Saccharomyces cerevisiae VPS35 (Vacuolar protein sorting-associated protein 35)

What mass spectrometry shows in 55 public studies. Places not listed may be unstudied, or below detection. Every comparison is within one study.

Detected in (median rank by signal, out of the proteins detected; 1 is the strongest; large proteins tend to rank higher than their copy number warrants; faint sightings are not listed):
cultured cells  no. 1800 of 3700 (48 studies, middle half 1500 to 2100)

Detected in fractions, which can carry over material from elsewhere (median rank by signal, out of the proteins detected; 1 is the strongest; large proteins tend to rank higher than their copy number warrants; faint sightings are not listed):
cultured cells, vacuoles  no. 340 of 1200 (1 study)
cultured cells, 24,000 g pellet  no. 830 of 3400 (1 study)
cultured cells, vacuolar membrane  no. 730 of 2600 (1 study)
cultured cells, 78,000 g pellet  no. 800 of 2800 (1 study)
cultured cells, 12,000 g pellet  no. 1100 of 3600 (1 study)

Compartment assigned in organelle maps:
endosome  yeast cells

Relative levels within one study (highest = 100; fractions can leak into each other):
fractions of cultured cells: crude membranes 100, carbonate-washed membranes 92, whole 50, ER membranes, Rtn1 immunoisolation 21
fractions of cultured cells: 24,000 g pellet 100, 12,000 g pellet 84, 78,000 g pellet 80, 6,000 g pellet 72, down to cytosol 15

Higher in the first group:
wild-type Saccharomyces cerevisiae cells grown in SCD medium | tunicamycin (4 h) vs untreated | 1.8x (n=4)
whole-cell homogenate of Saccharomyces cerevisiae (strain SSY122) cells grown in SCD medium | 8 mM DTT (2 h) vs untreated | 1.7x (n=3)
whole-cell homogenate of Saccharomyces cerevisiae (strain SSY122) cells grown in SCD medium | 2 ug/ml tunicamycin (3 h) vs untreated | 1.7x (n=3)
mitochondria isolated from Saccharomyces cerevisiae YPH499 cells | 37 °C vs 23 °C in wild type | 1.5x (n=4)

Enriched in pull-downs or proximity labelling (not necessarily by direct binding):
streptavidin pull-downs from Saccharomyces cerevisiae cells overexpressing Pex3 under the TEF1 promoter, grown in YPAD with biotin | Pex3-TurboID pull-down vs control without TurboID, both with 100 µM biotin for 3 h | quantified only in Pex3-TurboID (n=3)
pull-downs from Saccharomyces cerevisiae cell lysates | microcystin-LR beads (rapamycin-treated cells) vs empty beads | 2.7x (n=3)
pull-downs from Saccharomyces cerevisiae cell lysates | microcystin-LR beads (exponentially growing cells) vs empty beads | 4.1x (n=3)

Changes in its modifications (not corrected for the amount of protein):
S846 phosphorylation (P34110): Saccharomyces cerevisiae cells grown in synthetic dextrose complete medium | rapamycin for 1 h vs untreated, in npr1 deletion cells | 3.5x higher (n=3)
S846 phosphorylation (P34110): Saccharomyces cerevisiae wild-type cells grown in synthetic dextrose complete medium | nitrogen starvation vs exponential growth, wild type | 2.7x higher (n=6)
S846 phosphorylation (P34110): Saccharomyces cerevisiae BY4741 cells | starvation vs exponential growth | 4.3x higher (n=2)